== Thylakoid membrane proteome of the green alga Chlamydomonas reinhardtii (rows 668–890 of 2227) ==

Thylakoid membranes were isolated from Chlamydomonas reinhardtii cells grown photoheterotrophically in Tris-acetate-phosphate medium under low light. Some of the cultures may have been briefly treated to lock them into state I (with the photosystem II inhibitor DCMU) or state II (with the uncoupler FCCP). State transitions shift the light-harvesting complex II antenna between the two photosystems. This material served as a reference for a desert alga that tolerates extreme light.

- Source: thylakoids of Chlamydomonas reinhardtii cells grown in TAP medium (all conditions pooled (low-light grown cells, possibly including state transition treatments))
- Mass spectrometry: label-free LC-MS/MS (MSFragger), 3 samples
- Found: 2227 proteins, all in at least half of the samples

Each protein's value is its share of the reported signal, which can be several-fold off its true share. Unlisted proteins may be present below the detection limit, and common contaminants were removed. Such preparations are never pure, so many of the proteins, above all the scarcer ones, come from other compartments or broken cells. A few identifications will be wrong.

CHLRE_06g278125v5 (Kinesin-like calmodulin-binding protein): 0.014%; CHLRE_06g274550v5 (Protein kinase domain-containing protein): 0.014%; CHLRE_17g724200v5 (Lupus La protein): 0.014%; REP27 (Photosystem-II repair protein): 0.014%; CHLRE_07g338451v5 (Fructose-1,6-bisphosphatase): 0.014%; SQD1 (UDP-sulfoquinovose synthase): 0.014%; CDJ1 (Chloroplast DnaJ-like protein 1): 0.014%; CHLRE_07g316000v5 (Uncharacterized protein): 0.014%.
CHLRE_12g523300v5 (Dolichyl-diphosphooligosaccharide--protein glycosyltransferase subunit 1): 0.014%; CHLRE_06g279400v5 (Carboxypeptidase): 0.014%; CHLRE_05g247450v5 (Rhodanese domain-containing protein): 0.014%; CHLRE_12g501550v5 (Mitochondrial import inner membrane translocase subunit Tim21): 0.014%; CHLRE_06g269450v5 (Eukaryotic translation initiation factor 3 subunit G): 0.014%; MSD2 (Superoxide dismutase): 0.014%; CHLRE_02g082250v5 (Homoserine kinase): 0.014%; TOC34m (TOC34m): 0.014%.
CHLRE_12g517900v5 (Protein translocase subunit SecA): 0.014%; CHLRE_07g318750v5 (Phosphoribosylformylglycinamidine cyclo-ligase): 0.014%; CHLRE_09g402500v5 (V-type proton ATPase subunit a): 0.014%; CHLRE_03g164600v5 (Plasma membrane ATPase): 0.014%; CHLRE_17g745697v5 (EDR2_C domain-containing protein): 0.014%; CGE1 (GrpE protein homolog): 0.014%; CHLRE_17g717900v5 (Extracellular matrix glycoprotein pherophorin-): 0.014%; CHLRE_11g468300v5 (Uncharacterized protein): 0.013%.
CHLRE_12g537581v5 (MGS-like domain-containing protein): 0.013%; CHLRE_12g508000v5 (STI1 domain-containing protein): 0.013%; SEC61B (Protein transport protein Sec61 subunit beta): 0.013%; CHLRE_17g700750v5 (GPR1/FUN34/yaaH family protein): 0.013%; CHLRE_11g467700v5 (Uroporphyrinogen decarboxylase): 0.013%; CHLRE_07g325746v5 (60S ribosomal protein L38): 0.013%; CHLRE_03g182450v5 (Uncharacterized protein): 0.013%; CHLRE_12g498100v5 (Eukaryotic translation initiation factor 3 subunit E): 0.013%.
ALB3.2 (Inner membrane ALBINO3-like protein 2, chloroplastic): 0.013%; rpoC2 (DNA-directed RNA polymerase subunit beta''): 0.013%; CHLRE_03g168450v5 (CCT-theta): 0.013%; CHLRE_11g467668v5 (NADH dehydrogenase [ubiquinone] 1 beta subcomplex subunit 9): 0.013%; CHLRE_06g274650v5 (NAD(P)-bd_dom domain-containing protein): 0.013%; CHLRE_03g179800v5 (Uncharacterized protein): 0.013%; CHLRE_06g308950v5 (Reticulon-like protein): 0.013%; CHLRE_10g430000v5 (Meckel syndrome type 1 protein): 0.013%.
CHLRE_03g171350v5 (Translocon Sec61/SecY plug domain-containing protein): 0.013%; CHLRE_02g078100v5 (Elongation factor Tu, chloroplastic): 0.013%; CHLRE_12g505850v5 (20 kDa chaperonin, chloroplastic): 0.013%; CHLRE_16g680700v5 (Uncharacterized protein): 0.013%; LEU1Sp (3-isopropylmalate dehydratase): 0.013%; CHLRE_16g663200v5 (cGMP-dependent protein kinase): 0.013%; CHLRE_16g664600v5 (NADH dehydrogenase [ubiquinone] 1 alpha subcomplex subunit 13): 0.013%; CHLRE_08g371450v5 (Coatomer subunit zeta): 0.013%.
CHLRE_17g707900v5 (Uncharacterized protein): 0.013%; CHLRE_03g199647v5 (RNA helicase): 0.013%; CHLRE_12g511850v5 (Non-specific serine/threonine protein kinase): 0.013%; CHLRE_16g663450v5 (UPF0187-domain-containing protein): 0.013%; CHLRE_10g456000v5 (NAD(P)H dehydrogenase (quinone)): 0.013%; CHLRE_08g372950v5 (4-hydroxy-3-methylbut-2-enyl diphosphate reductase): 0.013%; CHLRE_02g094450v5 (DUF3707 domain-containing protein): 0.013%; CHLRE_10g424450v5 (Uncharacterized protein): 0.013%.
CHLRE_06g249250v5 (Ribonucloprotein): 0.012%; CHLRE_06g255100v5 (GRIP domain-containing protein): 0.012%; CHLRE_06g294450v5 (Aldo_ket_red domain-containing protein): 0.012%; CHLRE_10g421700v5 (Glycerol-3-phosphate dehydrogenase): 0.012%; CHLRE_17g696850v5 (HVA22-like protein): 0.012%; CHLRE_03g144847v5 (Pyruvate kinase): 0.012%; ND5 (NADH-ubiquinone oxidoreductase chain 5): 0.012%; CHLRE_13g567850v5 (H/ACA ribonucleoprotein complex subunit): 0.012%.
CHLRE_06g259100v5 (NAM-associated domain-containing protein): 0.012%; CHLRE_03g145647v5 (PX domain-containing protein): 0.012%; CHLRE_02g143307v5 (F420-0--gamma-glutamyl ligase): 0.012%; CHLRE_01g002400v5 (Lipase_3 domain-containing protein): 0.012%; CHLRE_05g234638v5 (Amidophosphoribosyltransferase): 0.012%; CHLRE_08g373100v5 (Cytochrome P450): 0.012%; CPKG1 (cGMP-dependent protein kinase): 0.012%; apx1 (L-ascorbate peroxidase): 0.012%.
CHLRE_09g394102v5 (Guanylate kinase): 0.012%; CHLRE_10g423650v5 (Large ribosomal subunit protein uL11c): 0.012%; CHLRE_16g676314v5 (Eukaryotic translation initiation factor 3 subunit H): 0.012%; CHLRE_16g665364v5 (Gliding motility related CaM kinase): 0.012%; CHLRE_04g220350v5 (V-type proton ATPase subunit a): 0.012%; CHLRE_10g423300v5 (Peptidase_S9 domain-containing protein): 0.012%; CHLRE_08g378050v5 (Mitochondrial NADH:ubiquinone oxidoreductase 16 kDa subunit): 0.012%; CHLRE_07g333900v5 (Putative NADH:ubiquinone oxidoreductase 12.5 kDa subunit): 0.012%.
CHLRE_05g230850v5 (ANK_REP_REGION domain-containing protein): 0.012%; CHLRE_12g504200v5 (Uncharacterized protein): 0.012%; CHLRE_12g533550v5 (Pyruvate kinase): 0.012%; CHLRE_09g416750v5 (CCT-beta): 0.012%; CHLRE_02g100200v5 (Mitochondrial NADH:ubiquinone oxidoreductase 19 kDa subunit): 0.012%; CHLRE_01g022500v5 (Uncharacterized protein): 0.012%; CHLRE_01g015600v5 (TOG domain-containing protein): 0.012%; CHLRE_08g364800v5 (Phosphoribosylformylglycinamidine synthase): 0.012%.
CHLRE_11g467767v5 (NADH dehydrogenase [ubiquinone] 1 alpha subcomplex subunit 12): 0.012%; CHLRE_09g392500v5 (BAR domain-containing protein): 0.011%; CHLRE_10g441200v5 (HTH La-type RNA-binding domain-containing protein): 0.011%; CHLRE_09g397200v5 (T-complex protein 1 subunit zeta): 0.011%; CHLRE_16g690500v5 (Ribonucloprotein): 0.011%; CHLRE_06g262050v5 (Aldose 1-epimerase): 0.011%; CHLRE_09g409350v5 (ABC transporter E family member 2): 0.011%; CHLRE_03g202950v5 (Thioredoxin domain-containing protein): 0.011%.
PMA2 (Plasma membrane ATPase): 0.011%; CHLRE_08g362900v5 (PsbP domain-containing protein): 0.011%; CHLRE_16g685550v5 (Cysteine synthase): 0.011%; CHLRE_03g161800v5 (VWFA domain-containing protein): 0.011%; CHLRE_03g172500v5 (Ubiquinol oxidase): 0.011%; CHLRE_02g097400v5 (Eukaryotic translation initiation factor 5A): 0.011%; RNJ1 (Chloroplast RNase J variant 1): 0.011%; CHLRE_16g677205v5 (A2M domain-containing protein): 0.011%.
CHLRE_03g156950v5 (Mitochondrial ubiquinol-cytochrome c oxidoreductase subunit 8): 0.011%; CHLRE_10g462250v5 (RRM domain-containing protein): 0.011%; UBCX (Ubiquitin-conjugating enzyme E2 isoform): 0.011%; CHLRE_12g553250v5 (Phosphofructokinase domain-containing protein): 0.011%; CHLRE_13g586050v5 (Thioredoxin domain-containing protein): 0.011%; CHLRE_10g439900v5 (Hypoxia up-regulated 1): 0.011%; CHLRE_04g220200v5 (RCK N-terminal domain-containing protein): 0.011%; CHLRE_13g571500v5 (Uncharacterized protein): 0.011%.
CHLRE_09g386200v5 (RAP domain-containing protein): 0.011%; FOX1 (Ferroxidase-like protein): 0.011%; CHLRE_06g308500v5 (Carbamoyl phosphate synthase arginine-specific small chain): 0.011%; CHLRE_09g411900v5 (Serine hydroxymethyltransferase): 0.011%; CHLRE_03g213537v5 (Nascent polypeptide-associated complex subunit beta): 0.01%; CHLRE_05g232002v5 (Acyl-coenzyme A oxidase): 0.01%; CHLRE_17g701700v5 (Uncharacterized protein): 0.01%; CHLRE_03g203450v5 (40S ribosomal protein S21): 0.01%.
CHLRE_17g702950v5 (Ammonia transport outward protein 2): 0.01%; CHLRE_02g079550v5 (PH domain-containing protein): 0.01%; psbN (Protein PsbN): 0.01%; CHLRE_09g388726v5 (PNK3P-domain-containing protein): 0.01%; CHLRE_10g444700v5 (1,4-alpha-glucan branching enzyme): 0.01%; CHLRE_02g117500v5 (Hexokinase): 0.01%; CHLRE_12g496750v5 (NADH:ubiquinone oxidoreductase subunit 8): 0.01%; CHLRE_12g492300v5 (NADH:ubiquinone oxidoreductase subunit 10): 0.01%.
CHLRE_06g254400v5 (Fumarate hydratase): 0.01%; CrMRP2 (Putative ABC transporter): 0.01%; CHLRE_03g183100v5 (Uncharacterized protein): 0.01%; CHLRE_08g365400v5 (50S ribosomal protein L31): 0.0099%; CHLRE_02g095146v5 (Uncharacterized protein): 0.0099%; CHLRE_10g423250v5 (Malate dehydrogenase): 0.0099%; CHLRE_13g569350v5 (Epimerase domain-containing protein): 0.0099%; CHLRE_11g478156v5 (B2-adapt-app_C domain-containing protein): 0.0099%.
CHLRE_15g639050v5 (MYND-type domain-containing protein): 0.0099%; LHCSR3.2 (Light-harvesting complex stress-related protein 3.2, chloroplastic): 0.0099%; CHLRE_07g341550v5 (Uncharacterized protein): 0.0098%; CHLRE_12g532100v5 (NB-ARC domain-containing protein): 0.0098%; CHLRE_17g727300v5 (NADH:flavin oxidoreductase/NADH oxidase N-terminal domain-containing protein): 0.0098%; CHLRE_07g313700v5 (Glutamate--tRNA ligase): 0.0098%; CHLRE_13g602450v5 (PSII_Pbs31 domain-containing protein): 0.0097%; CHLRE_02g146250v5 (Cysteine desulfurase): 0.0097%.
CHLRE_03g179860v5 (SAM_MT_RSMB_NOP domain-containing protein): 0.0096%; CHLRE_02g091050v5 (Delta-aminolevulinic acid dehydratase): 0.0096%; CHLRE_16g674950v5 (Amine oxidase domain-containing protein): 0.0096%; CHLRE_02g142800v5 (Uncharacterized protein): 0.0096%; CHLRE_13g565450v5 (Adenylosuccinate lyase): 0.0095%; CHLRE_02g097900v5 (Aspartate aminotransferase): 0.0095%; CHLRE_01g034000v5 (Importin N-terminal domain-containing protein): 0.0095%; YPTC5 (GTP-binding protein YPTC5): 0.0095%.
CHLRE_03g145747v5 (Chorismate synthase): 0.0095%; CHLRE_02g087600v5 (Helicase ATP-binding domain-containing protein): 0.0094%; CHLRE_17g699000v5 (Phosphate acetyltransferase): 0.0094%; CHLRE_12g534600v5 (Uncharacterized protein): 0.0094%; CHLRE_06g258733v5 (Pyruvate carboxyltransferase domain-containing protein): 0.0093%; CHLRE_06g261750v5 (UPF0187 chloroplastic): 0.0093%; CHLRE_04g221550v5 (DAO domain-containing protein): 0.0093%; CHLRE_01g055420v5 (Serine/threonine-protein phosphatase 2A 55 kDa regulatory subunit B): 0.0093%.
CHLRE_16g657350v5 (Uncharacterized protein): 0.0093%; CHLRE_05g234639v5 (T-complex protein 1 subunit delta): 0.0093%; CHLRE_08g378000v5 (LSM14 domain-containing protein): 0.0093%; CHLRE_12g495650v5 (WD_REPEATS_REGION domain-containing protein): 0.0092%; CHLRE_11g467640v5 (Uncharacterized protein): 0.0092%; CHLRE_09g401515v5 (FAD-binding FR-type domain-containing protein): 0.0092%; CHLRE_14g616100v5 (FK506-binding protein): 0.0092%; CHLRE_06g280950v5 (Pyruvate kinase): 0.0092%.
CHLRE_17g710100v5 (Ribosome biogenesis protein WDR12 homolog): 0.0092%; CHLRE_16g685400v5 (Uncharacterized protein): 0.0091%; CHLRE_08g375550v5 (Methyltransf_11 domain-containing protein): 0.0091%; CHLRE_09g394850v5 (Plastidal glycolate/glycerate translocator 1, chloroplastic): 0.0091%; CHLRE_16g691000v5 (Elongation factor P): 0.009%; CHLRE_03g204650v5 (Mitochondrial NADH:ubiquinone oxidoreductase 13 kDa subunit): 0.009%; rpoA (DNA-directed RNA polymerase): 0.0089%; CHLRE_17g741450v5 (Chaperonin Cpn60/TCP-1): 0.0089%.
CHLRE_03g178250v5 (NADH:ubiquinone oxidoreductase 13 kD-like subunit): 0.0089%; CHLRE_09g407700v5 (Low-temperature-induced cysteine proteinase-like): 0.0089%; CHLRE_06g251400v5 (Uncharacterized protein): 0.0089%; CHLRE_06g251650v5 (SPX domain-containing protein): 0.0089%; CHLRE_03g195650v5 (Small ribosomal subunit protein uS10 domain-containing protein): 0.0089%; CHLRE_15g635650v5 (SAP domain-containing protein): 0.0089%; cox3 (Cytochrome c oxidase subunit 3): 0.0088%; CHLRE_02g108850v5 (Large ribosomal subunit protein bL17c): 0.0088%.
ARL3 (ADP-ribosylation factor-like protein 3): 0.0088%; CHLRE_01g021600v5 (ATP-dependent RNA helicase-like protein DB10): 0.0088%; CHLRE_01g000900v5 (Lipase): 0.0087%; CrCDPK1 (Calcium-dependent protein kinase): 0.0087%; CHLRE_02g107150v5 (rRNA-processing protein efg1): 0.0086%; CHLRE_08g365692v5 (Assimilatory sulfite reductase (ferredoxin)): 0.0086%; CHLRE_17g734548v5 (Pyruvate, phosphate dikinase): 0.0086%; CHLRE_06g284550v5 (SET domain-containing protein): 0.0086%.
CHLRE_10g444800v5 (Uncharacterized protein): 0.0086%; CHLRE_10g421600v5 (Threonine--tRNA ligase): 0.0086%; CHLRE_16g689647v5 (Argonaute-like protein): 0.0086%; CHLRE_08g367600v5 (Cysteine synthase): 0.0085%; CHLRE_17g738050v5 (PLAC8 family protein): 0.0084%; CHLRE_01g026600v5 (Uncharacterized protein): 0.0084%; CHLRE_12g508150v5 (Chromatin-remodelling complex ATPase ISWI2): 0.0084%; COX1 (Cytochrome c oxidase subunit 1): 0.0084%.
CHLRE_09g391023v5 (Serine/threonine-protein phosphatase): 0.0083%; CHLRE_01g007850v5 (Uncharacterized protein): 0.0083%; CHLRE_14g624201v5 (Thioredoxin domain-containing protein): 0.0083%; CHLRE_12g484700v5 (Uncharacterized protein): 0.0083%; CHLRE_03g177500v5 (HVA22-like protein): 0.0083%; CHLRE_10g451752v5 (DUF3707 domain-containing protein): 0.0083%; EZY22 (NAD-dependent epimerase/dehydratase): 0.0083%; CHLRE_12g555150v5 (Putative NADH:ubiquinone oxidoreductase 17.8 kDa subunit): 0.0083%.
CHLRE_10g419950v5 (SAM domain-containing protein): 0.0082%; GCSHp (Glycine cleavage system H protein): 0.0082%; CHLRE_03g203850v5 (Sulfate adenylyltransferase): 0.0082%; CHLRE_03g166050v5 (Uncharacterized protein): 0.0082%; CHLRE_06g295400v5 (Mitochondrial carrier): 0.0082%; CHLRE_16g676197v5 (26S proteasome non-ATPase regulatory subunit 2 homolog): 0.0082%; CHLRE_17g705500v5 (DUF3707 domain-containing protein): 0.0081%; CHLRE_24g755197v5 (Uncharacterized protein): 0.0081%.
CHLRE_14g614900v5 (Glutamine--tRNA ligase): 0.0081%; CHLRE_03g164700v5 (J domain-containing protein): 0.0081%; CHLRE_12g494850v5 (Adenylate kinase): 0.0081%; CHLRE_16g655150v5 (Pentapeptide repeat-containing protein): 0.0081%; CHLRE_09g416850v5 (Rhodanese domain-containing protein): 0.008%; CHLRE_06g278188v5 (NADH dehydrogenase [ubiquinone] 1 beta subcomplex subunit 7): 0.008%; CHLRE_03g194200v5 (Pyruvate dehydrogenase E1 component subunit beta): 0.008%.